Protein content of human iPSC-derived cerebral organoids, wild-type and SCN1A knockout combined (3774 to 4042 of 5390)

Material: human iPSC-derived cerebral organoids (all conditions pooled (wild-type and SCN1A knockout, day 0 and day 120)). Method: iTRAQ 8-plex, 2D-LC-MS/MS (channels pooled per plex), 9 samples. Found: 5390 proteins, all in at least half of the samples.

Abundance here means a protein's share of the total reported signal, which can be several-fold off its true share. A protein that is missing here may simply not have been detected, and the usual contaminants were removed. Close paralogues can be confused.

rank	symbol	accession	description	abundance (ppm)	found in
3774	MRPS12	O15235	Small ribosomal subunit protein uS12m	5.7	6/9
3775	COA4	Q9NYJ1	Cytochrome c oxidase assembly factor 4 homolog, mitochondrial	5.7	7/9
3776	TYMS	P04818	Thymidylate synthase	5.7	8/9
3777	UQCR10	Q9UDW1	Cytochrome b-c1 complex subunit 9	5.7	8/9
3778	SUGP1	Q8IWZ8	SURP and G-patch domain-containing protein 1	5.7	9/9
3779	ZCCHC8	Q6NZY4	Zinc finger CCHC domain-containing protein 8	5.7	9/9
3780	RBM3	P98179	RNA-binding protein 3	5.7	9/9
3781	CRACD	Q6ZU35	Capping protein-inhibiting regulator of actin dynamics	5.7	9/9
3782	MGME1	Q9BQP7	Mitochondrial genome maintenance exonuclease 1	5.7	9/9
3783	VPS50	Q96JG6	Syndetin	5.7	9/9
3784	PDE12	Q6L8Q7	2',5'-phosphodiesterase 12	5.7	8/9
3785	NFS1	Q9Y697	Cysteine desulfurase	5.7	9/9
3786	ARHGEF1	Q92888	Rho guanine nucleotide exchange factor 1	5.7	9/9
3787	MRPL18	Q9H0U6	Large ribosomal subunit protein uL18m	5.7	5/9
3788	PUM2	Q8TB72	Pumilio homolog 2	5.7	8/9
3789	LYN	P07948	Tyrosine-protein kinase Lyn	5.7	8/9
3790	DCAF1	Q9Y4B6	DDB1- and CUL4-associated factor 1	5.7	9/9
3791	WDR11	Q9BZH6	WD repeat-containing protein 11	5.7	9/9
3792	CHMP3	Q9Y3E7	Charged multivesicular body protein 3	5.7	8/9
3793	GGA3	Q9NZ52	ADP-ribosylation factor-binding protein GGA3	5.6	9/9
3794	CD44	P16070	CD44 antigen	5.6	6/9
3795	NT5C3A	Q9H0P0	Cytosolic 5'-nucleotidase 3A	5.6	9/9
3796	EMC4	Q5J8M3	ER membrane protein complex subunit 4	5.6	6/9
3797	PCBD1	P61457	Pterin-4-alpha-carbinolamine dehydratase	5.6	6/9
3798	SUN2	Q9UH99	SUN domain-containing protein 2	5.6	7/9
3799	C11orf98	E9PRG8	Uncharacterized protein C11orf98	5.6	7/9
3800	HYCC1	Q9BYI3	Hyccin	5.6	9/9
3801	FAM114A2	Q9NRY5	Protein FAM114A2	5.6	7/9
3802	BCL11A	Q9H165	BCL11 transcription factor A	5.6	6/9
3803	ARHGAP21	Q5T5U3	Rho GTPase-activating protein 21	5.6	9/9
3804	SLC35A3	A0A1W2PRN3	UDP-N-acetylglucosamine transporter	5.6	7/9
3805	EPB41L5	Q9HCM4	Band 4.1-like protein 5	5.6	8/9
3806	PNPLA6	Q8IY17	Patatin-like phospholipase domain-containing protein 6	5.6	9/9
3807	SLC5A6	Q9Y289	Sodium-dependent multivitamin transporter	5.6	9/9
3808	ARMCX3	Q9UH62	Armadillo repeat-containing X-linked protein 3	5.6	9/9
3809	PI4KA	P42356	Phosphatidylinositol 4-kinase alpha	5.6	9/9
3810	HARS2	P49590	Histidine--tRNA ligase, mitochondrial	5.6	9/9
3811	DHX16	O60231	Pre-mRNA-splicing factor ATP-dependent RNA helicase DHX16	5.6	9/9
3812	SNF8	Q96H20	Vacuolar-sorting protein SNF8	5.6	9/9
3813	SEC61A2	Q9H9S3	Protein transport protein Sec61 subunit alpha isoform 2	5.5	8/9
3814	PPP1R10	Q96QC0	Serine/threonine-protein phosphatase 1 regulatory subunit 10	5.5	9/9
3815	TTC27	Q6P3X3	Tetratricopeptide repeat protein 27	5.5	9/9
3816	VAV2	P52735	Guanine nucleotide exchange factor VAV2	5.5	9/9
3817	DHPS	P49366	Deoxyhypusine synthase	5.5	9/9
3818	ACY1	Q03154	Aminoacylase-1	5.5	9/9
3819	PXDN	Q92626	Peroxidasin homolog	5.5	8/9
3820	ITPR2	Q14571	Inositol 1,4,5-trisphosphate-gated calcium channel ITPR2	5.5	8/9
3821	RETREG2	Q8NC44	Reticulophagy regulator 2	5.5	9/9
3822	DHX38	Q92620	Pre-mRNA-splicing factor ATP-dependent RNA helicase PRP16	5.5	9/9
3823	DCK	P27707	Deoxycytidine kinase	5.5	9/9
3824	FBXO7	Q9Y3I1	F-box only protein 7	5.5	9/9
3825	MTMR2	Q13614	Phosphatidylinositol-3,5-bisphosphate 3-phosphatase MTMR2	5.5	9/9
3826	MRFAP1	Q9Y605	MORF4 family-associated protein 1	5.5	8/9
3827	MTR	Q99707	Methionine synthase	5.5	8/9
3828	ABCB7	O75027	Iron-sulfur clusters transporter ABCB7, mitochondrial	5.4	7/9
3829	CDCA8	Q53HL2	Borealin	5.4	9/9
3830	CAAP1	Q9H8G2	Caspase activity and apoptosis inhibitor 1	5.4	9/9
3831	RBMXL1	Q96E39	RNA binding motif protein, X-linked-like-1	5.4	7/9
3832	PNISR	Q8TF01	Arginine/serine-rich protein PNISR	5.4	9/9
3833	FDX2	Q6P4F2	Ferredoxin-2, mitochondrial	5.4	9/9
3834	BGN	P21810	Biglycan	5.4	8/9
3835	HLTF	Q14527	Helicase-like transcription factor	5.4	8/9
3836	BSDC1	Q9NW68	BSD domain-containing protein 1	5.4	8/9
3837	SBNO1	A3KN83	Protein strawberry notch homolog 1	5.4	8/9
3838	MRPS11	P82912	Small ribosomal subunit protein uS11m	5.4	8/9
3839	NSUN5	Q96P11	28S rRNA (cytosine-C(5))-methyltransferase	5.4	9/9
3840	PALM2AKAP2	Q9Y2D5	PALM2-AKAP2 fusion protein	5.4	9/9
3841	PALD1	Q9ULE6	Paladin	5.4	7/9
3842	SORBS2	O94875	Sorbin and SH3 domain-containing protein 2	5.4	7/9
3843	MORC2	Q9Y6X9	ATPase MORC2	5.3	9/9
3844	NKIRAS2	Q9NYR9	NF-kappa-B inhibitor-interacting Ras-like protein 2	5.3	9/9
3845	NDUFB11	Q9NX14	NADH dehydrogenase [ubiquinone] 1 beta subcomplex subunit 11, mitochondrial	5.3	5/9
3846	SLX9	Q9NSI2	Ribosome biogenesis protein SLX9 homolog	5.3	9/9
3847	UBE2G2	P60604	Ubiquitin-conjugating enzyme E2 G2	5.3	9/9
3848	MT-ND5	P03915	NADH-ubiquinone oxidoreductase chain 5	5.3	9/9
3849	CASP6	P55212	Caspase-6	5.3	9/9
3850	DNA2	P51530	DNA replication ATP-dependent helicase/nuclease DNA2	5.3	7/9
3851	RELA	Q04206	Transcription factor p65	5.3	9/9
3852	ARPC1B	O15143	Actin-related protein 2/3 complex subunit 1B	5.3	9/9
3853	CGGBP1	Q9UFW8	CGG triplet repeat-binding protein 1	5.3	8/9
3854	ATP8A1	Q9Y2Q0	Phospholipid-transporting ATPase IA	5.3	9/9
3855	C2CD5	Q86YS7	C2 domain-containing protein 5	5.3	9/9
3856	COX15	Q7KZN9	Heme A synthase COX15	5.3	9/9
3857	PATL1	Q86TB9	Protein PAT1 homolog 1	5.2	9/9
3858	PRKCG	P05129	Protein kinase C gamma type	5.2	7/9
3859	PDPK1/PDPK2P	O15530	3-phosphoinositide-dependent protein kinase 1	5.2	9/9
3860	SH3KBP1	Q96B97	SH3 domain-containing kinase-binding protein 1	5.2	8/9
3861	NDUFB5	O43674	NADH dehydrogenase [ubiquinone] 1 beta subcomplex subunit 5, mitochondrial	5.2	7/9
3862	PPFIBP1	Q86W92	Liprin-beta-1	5.2	9/9
3863	MLYCD	O95822	Malonyl-CoA decarboxylase, mitochondrial	5.2	8/9
3864	CHCHD4	Q8N4Q1	Mitochondrial intermembrane space import and assembly protein 40	5.2	5/9
3865	BLM	P54132	RecQ-like DNA helicase BLM	5.2	8/9
3866	CLCN4	P51793	H(+)/Cl(-) exchange transporter 4	5.2	9/9
3867	FNTA	P49354	Protein farnesyltransferase/geranylgeranyltransferase type-1 subunit alpha	5.2	9/9
3868	DUSP12	Q9UNI6	Dual specificity protein phosphatase 12	5.2	9/9
3869	HIP1R	O75146	Huntingtin-interacting protein 1-related protein	5.2	9/9
3870	PLOD2	O00469	Procollagen-lysine,2-oxoglutarate 5-dioxygenase 2	5.2	9/9
3871	DUSP23	Q9BVJ7	Dual specificity protein phosphatase 23	5.2	9/9
3872	PHIP	Q8WWQ0	PH-interacting protein	5.2	9/9
3873	RPUSD2	Q8IZ73	Pseudouridylate synthase RPUSD2	5.2	9/9
3874	SYPL1	Q16563	Synaptophysin-like protein 1	5.2	8/9
3875	MRC2	Q9UBG0	C-type mannose receptor 2	5.1	8/9
3876	ZMYM4	Q5VZL5	Zinc finger MYM-type protein 4	5.1	8/9
3877	RAPGEF2	Q9Y4G8	Rap guanine nucleotide exchange factor 2	5.1	9/9
3878	RAD23A	P54725	UV excision repair protein RAD23 homolog A	5.1	8/9
3879	TXNL4A	P83876	Thioredoxin-like protein 4A	5.1	8/9
3880	PPP2R5B	Q15173	Serine/threonine-protein phosphatase 2A 56 kDa regulatory subunit beta isoform	5.1	9/9
3881	GCAT	O75600	2-amino-3-ketobutyrate coenzyme A ligase, mitochondrial	5.1	7/9
3882	POLR1G	O15446	DNA-directed RNA polymerase I subunit RPA34	5.1	8/9
3883	GPNMB	Q14956	Transmembrane glycoprotein NMB	5.1	6/9
3884	CDKAL1	Q5VV42	Threonylcarbamoyladenosine tRNA methylthiotransferase	5.1	8/9
3885	SCG3	Q8WXD2	Secretogranin-3	5.1	8/9
3886	ADPGK	Q9BRR6	ADP-dependent glucokinase	5.1	9/9
3887	GIPC2	Q8TF65	PDZ domain-containing protein GIPC2	5.1	6/9
3888	STX17	P56962	Syntaxin-17	5.1	7/9
3889	STX16	O14662	Syntaxin-16	5.1	7/9
3890	TMEM63B	Q5T3F8	Mechanosensitive cation channel TMEM63B	5.1	7/9
3891	CMIP	Q8IY22	C-Maf-inducing protein	5.1	9/9
3892	INF2	Q27J81	Inverted formin-2	5	6/9
3893	PPP6R1	Q9UPN7	Serine/threonine-protein phosphatase 6 regulatory subunit 1	5	9/9
3894	PCDHGB6	Q9Y5F9	Protocadherin gamma-B6	5	9/9
3895	ARAP1	Q96P48	Arf-GAP with Rho-GAP domain, ANK repeat and PH domain-containing protein 1	5	9/9
3896	PEX5	P50542	Peroxisomal targeting signal 1 receptor	5	8/9
3897	UQCC1	Q9NVA1	Ubiquinol-cytochrome c reductase complex assembly factor 1	5	9/9
3898	HMGCR	P04035	3-hydroxy-3-methylglutaryl-coenzyme A reductase	5	7/9
3899	VPS53	Q5VIR6	Vacuolar protein sorting-associated protein 53 homolog	5	9/9
3900	METTL16	Q86W50	RNA N(6)-adenosine-methyltransferase METTL16	5	9/9
3901	MMP14	P50281	Matrix metalloproteinase-14	5	9/9
3902	MT-ND1	P03886	NADH-ubiquinone oxidoreductase chain 1	5	8/9
3903	MRPS18A	Q9NVS2	Large ribosomal subunit protein mL66	5	8/9
3904	GBE1	Q04446	1,4-alpha-glucan-branching enzyme	5	9/9
3905	COIL	P38432	Coilin	5	8/9
3906	AHCTF1	Q8WYP5	Protein ELYS	5	9/9
3907	OARD1	Q9Y530	ADP-ribose glycohydrolase OARD1	5	9/9
3908	CRISPLD1	Q9H336	Cysteine-rich secretory protein LCCL domain-containing 1	5	7/9
3909	MTARC1	Q5VT66	Mitochondrial amidoxime-reducing component 1	5	8/9
3910	RIPOR2	Q9Y4F9	Rho family-interacting cell polarization regulator 2	5	5/9
3911	NAA40	Q86UY6	N-alpha-acetyltransferase 40	5	9/9
3912	GNL3L	Q9NVN8	Guanine nucleotide-binding protein-like 3-like protein	5	7/9
3913	EHBP1	Q8NDI1	EH domain-binding protein 1	4.9	8/9
3914	EPN2	O95208	Epsin-2	4.9	6/9
3915	BIRC5	O15392	Baculoviral IAP repeat-containing protein 5	4.9	9/9
3916	URI1	O94763	Unconventional prefoldin RPB5 interactor 1	4.9	9/9
3917	EXD2	Q9NVH0	Exonuclease 3'-5' domain-containing protein 2	4.9	9/9
3918	PIP4P1	Q86T03	Type 1 phosphatidylinositol 4,5-bisphosphate 4-phosphatase	4.9	8/9
3919	RNASEH2A	O75792	Ribonuclease H2 subunit A	4.9	9/9
3920	NEU1	Q99519	Sialidase-1	4.9	9/9
3921	TAF10	Q12962	Transcription initiation factor TFIID subunit 10	4.9	5/9
3922	SLC25A20	O43772	Mitochondrial carnitine/acylcarnitine carrier protein	4.9	7/9
3923	CAMLG	P49069	Guided entry of tail-anchored proteins factor CAMLG	4.9	9/9
3924	NF1	P21359	Neurofibromin	4.9	9/9
3925	ARIH2	O95376	E3 ubiquitin-protein ligase ARIH2	4.9	9/9
3926	WDR74	Q6RFH5	WD repeat-containing protein 74	4.9	8/9
3927	COL4A6	Q14031	Collagen alpha-6(IV) chain	4.9	6/9
3928	AP3M2	P53677	AP-3 complex subunit mu-2	4.9	9/9
3929	ACSF2	Q96CM8	Medium-chain acyl-CoA ligase ACSF2, mitochondrial	4.9	8/9
3930	PRPF39	Q86UA1	Pre-mRNA-processing factor 39	4.9	9/9
3931	HEATR5A	Q86XA9	HEAT repeat-containing protein 5A	4.9	7/9
3932	BCAR1	P56945	Breast cancer anti-estrogen resistance protein 1	4.9	5/9
3933	AUH	Q13825	Methylglutaconyl-CoA hydratase, mitochondrial	4.9	9/9
3934	PAXX	Q9BUH6	Protein PAXX	4.8	8/9
3935	VPS35L	Q7Z3J2	VPS35 endosomal protein-sorting factor-like	4.8	9/9
3936	TRMT61A	Q96FX7	tRNA (adenine(58)-N(1))-methyltransferase catalytic subunit TRMT61A	4.8	9/9
3937	POLR1B	Q9H9Y6	DNA-directed RNA polymerase I subunit RPA2	4.8	9/9
3938	ROCK1	Q13464	Rho-associated protein kinase 1	4.8	9/9
3939	LRRN1	Q6UXK5	Leucine-rich repeat neuronal protein 1	4.8	7/9
3940	ARIH1	Q9Y4X5	E3 ubiquitin-protein ligase ARIH1	4.8	9/9
3941	CCDC51	Q96ER9	Mitochondrial potassium channel	4.8	8/9
3942	ZFPL1	O95159	Zinc finger protein-like 1	4.8	9/9
3943	CPLX2	Q6PUV4	Complexin-2	4.8	6/9
3944	GSTT2B/GSTT2	P0CG30	Glutathione S-transferase theta-2B	4.8	9/9
3945	RABGGTB	P53611	Geranylgeranyl transferase type-2 subunit beta	4.8	9/9
3946	ISCA2	Q86U28	Iron-sulfur cluster assembly 2 homolog, mitochondrial	4.8	8/9
3947	MEMO1	Q9Y316	Protein MEMO1	4.8	9/9
3948	ESF1	Q9H501	ESF1 homolog	4.8	8/9
3949	TUBGCP3	Q96CW5	Gamma-tubulin complex component 3	4.8	8/9
3950	GALNT1	Q10472	Polypeptide N-acetylgalactosaminyltransferase 1	4.8	9/9
3951	AK6	Q9Y3D8	Adenylate kinase isoenzyme 6	4.8	8/9
3952	HIKESHI	Q53FT3	Protein Hikeshi	4.8	9/9
3953	PARS2	Q7L3T8	Probable proline--tRNA ligase, mitochondrial	4.8	9/9
3954	NSD2	O96028	Histone-lysine N-methyltransferase NSD2	4.8	6/9
3955	AK5	Q9Y6K8	Adenylate kinase isoenzyme 5	4.7	8/9
3956	FKBP9	O95302	Peptidyl-prolyl cis-trans isomerase FKBP9	4.7	9/9
3957	DDX41	Q9UJV9	Probable ATP-dependent RNA helicase DDX41	4.7	9/9
3958	SPG11	Q96JI7	Spatacsin	4.7	6/9
3959	ZNG1B/ZNG1A/ZNG1E/…	Q8IUF1	Zinc-regulated GTPase metalloprotein activator 1B	4.7	9/9
3960	GRM3	Q14832	Metabotropic glutamate receptor 3	4.7	9/9
3961	HLA-B	P01889	HLA class I histocompatibility antigen, B alpha chain	4.7	7/9
3962	MICU1	Q9BPX6	Calcium uptake protein 1, mitochondrial	4.7	9/9
3963	BCR	P11274	Breakpoint cluster region protein	4.7	9/9
3964	DPY19L1	Q2PZI1	Protein C-mannosyl-transferase DPY19L1	4.7	9/9
3965	ZNF687	Q8N1G0	Zinc finger protein 687	4.7	7/9
3966	BNIP1	Q12981	Vesicle transport protein SEC20	4.7	8/9
3967	ZNF732	B4DXR9	Zinc finger protein 732	4.7	6/9
3968	TACO1	Q9BSH4	Translational activator of cytochrome c oxidase 1	4.7	9/9
3969	TRIP13	Q15645	Pachytene checkpoint protein 2 homolog	4.7	9/9
3970	PLXNA4	Q9HCM2	Plexin-A4	4.7	9/9
3971	TLK2/TLK1	Q86UE8	Serine/threonine-protein kinase tousled-like 2	4.7	8/9
3972	GTF2A1	P52655	Transcription initiation factor IIA subunit 1	4.7	6/9
3973	MRPS18C	Q9Y3D5	Small ribosomal subunit protein bS18m	4.7	6/9
3974	COL6A2	P12110	Collagen alpha-2(VI) chain	4.7	8/9
3975	TMEM245	Q9H330	Transmembrane protein 245	4.7	9/9
3976	MRM3	Q9HC36	rRNA methyltransferase 3, mitochondrial	4.6	8/9
3977	PYCARD	Q9ULZ3	Apoptosis-associated speck-like protein containing a CARD	4.6	8/9
3978	TBL2	Q9Y4P3	Transducin beta-like protein 2	4.6	9/9
3979	PALS1	Q8N3R9	Protein PALS1	4.6	9/9
3980	GOLGA5	Q8TBA6	Golgin subfamily A member 5	4.6	9/9
3981	CSNK1G3/CSNK1G2/CSNK1G1	Q9Y6M4	Casein kinase I isoform gamma-3	4.6	9/9
3982	PHF14	O94880	PHD finger protein 14	4.6	9/9
3983	CDC34	P49427	Ubiquitin-conjugating enzyme E2 R1	4.6	9/9
3984	TRMT1L	Q7Z2T5	tRNA (guanine(27)-N(2))-dimethyltransferase	4.6	9/9
3985	ARL6	Q9H0F7	ADP-ribosylation factor-like protein 6	4.6	8/9
3986	PARD6B	Q9BYG5	Partitioning defective 6 homolog beta	4.6	9/9
3987	CLVS1	Q8IUQ0	Clavesin-1	4.6	8/9
3988	PMEL	P40967	Melanocyte protein PMEL	4.6	8/9
3989	HMG20A	Q9NP66	High mobility group protein 20A	4.6	8/9
3990	RBMS1	P29558	RNA-binding motif, single-stranded-interacting protein 1	4.6	8/9
3991	PHF3	Q92576	PHD finger protein 3	4.5	8/9
3992	DAB2IP	Q5VWQ8	Disabled homolog 2-interacting protein	4.5	9/9
3993	ECE1	P42892	Endothelin-converting enzyme 1	4.5	8/9
3994	VIPAS39	Q9H9C1	Spermatogenesis-defective protein 39 homolog	4.5	9/9
3995	TMX4	Q9H1E5	Thioredoxin-related transmembrane protein 4	4.5	7/9
3996	PPM1L	Q5SGD2	Protein phosphatase 1L	4.5	9/9
3997	MMP25	Q9NPA2	Matrix metalloproteinase-25	4.5	6/9
3998	SLC25A46	Q96AG3	Mitochondrial outer membrane protein SLC25A46	4.5	9/9
3999	EFNB2	P52799	Ephrin-B2	4.5	9/9
4000	AURKA	O14965	Aurora kinase A	4.5	8/9
4001	TRIM3	O75382	Tripartite motif-containing protein 3	4.5	9/9
4002	LAD1	O00515	Ladinin-1	4.5	6/9
4003	PTPN5	P54829	Tyrosine-protein phosphatase non-receptor type 5	4.5	9/9
4004	LRATD2	Q96KN1	Protein LRATD2	4.5	8/9
4005	CWF19L1	Q69YN2	CWF19-like protein 1	4.5	9/9
4006	HEATR3	Q7Z4Q2	HEAT repeat-containing protein 3	4.5	9/9
4007	SLC44A2	Q8IWA5	Choline transporter-like protein 2	4.4	8/9
4008	AKT1	P31749	RAC-alpha serine/threonine-protein kinase	4.4	8/9
4009	PATZ1	Q9HBE1	POZ-, AT hook-, and zinc finger-containing protein 1	4.4	8/9
4010	HSD11B2	P80365	11-beta-hydroxysteroid dehydrogenase type 2	4.4	7/9
4011	FXYD6	Q9H0Q3	FXYD domain-containing ion transport regulator 6	4.4	6/9
4012	CHRDL1	Q9BU40	Chordin-like protein 1	4.4	9/9
4013	PLS1	Q14651	Plastin-1	4.4	8/9
4014	LSR	Q86X29	Lipolysis-stimulated lipoprotein receptor	4.4	7/9
4015	TTI1	O43156	TELO2-interacting protein 1 homolog	4.4	9/9
4016	PPP4R1	Q8TF05	Serine/threonine-protein phosphatase 4 regulatory subunit 1	4.4	9/9
4017	TRIAP1	O43715	TP53-regulated inhibitor of apoptosis 1	4.4	9/9
4018	CNTN2	Q02246	Contactin-2	4.4	9/9
4019	CFAP298	P57076	Cilia- and flagella-associated protein 298	4.4	7/9
4020	MED18	Q9BUE0	Mediator of RNA polymerase II transcription subunit 18	4.4	7/9
4021	TRMT5	Q32P41	tRNA (guanine(37)-N(1))-methyltransferase	4.4	9/9
4022	GPATCH4	Q5T3I0	G patch domain-containing protein 4	4.4	8/9
4023	CNOT10	Q9H9A5	CCR4-NOT transcription complex subunit 10	4.4	9/9
4024	ARHGAP12	Q8IWW6	Rho GTPase-activating protein 12	4.4	9/9
4025	MAGT1	Q9H0U3	Dolichyl-diphosphooligosaccharide--protein glycosyltransferase subunit MAGT1	4.4	9/9
4026	SMPD3	Q9NY59	Sphingomyelin phosphodiesterase 3	4.3	8/9
4027	SMIM20	Q8N5G0	Small integral membrane protein 20	4.3	8/9
4028	RNASET2	O00584	Ribonuclease T2	4.3	9/9
4029	CCDC22	O60826	Coiled-coil domain-containing protein 22	4.3	9/9
4030	IBA57	Q5T440	Iron-sulfur cluster assembly factor IBA57, mitochondrial	4.3	8/9
4031	SPINT2	O43291	Kunitz-type protease inhibitor 2	4.3	7/9
4032	HSD17B7	P56937	3-keto-steroid reductase/17-beta-hydroxysteroid dehydrogenase 7	4.3	7/9
4033	PLSCR1	O15162	Phospholipid scramblase 1	4.3	7/9
4034	NCK1	P16333	SH2/SH3 adapter protein NCK1	4.3	5/9
4035	PITPNM1	O00562	Membrane-associated phosphatidylinositol transfer protein 1	4.3	9/9
4036	C2CD4C	Q8TF44	C2 calcium-dependent domain-containing protein 4C	4.3	5/9
4037	RBBP5	Q15291	Retinoblastoma-binding protein 5	4.3	8/9
4038	MRPL27	Q9P0M9	Large ribosomal subunit protein bL27m	4.3	8/9
4039	REPS1	Q96D71	RalBP1-associated Eps domain-containing protein 1	4.3	8/9
4040	RBM6	P78332	RNA-binding protein 6	4.3	7/9
4041	SLC44A1	Q8WWI5	Choline transporter-like protein 1	4.3	8/9
4042	FXN	Q16595	Frataxin, mitochondrial	4.3	9/9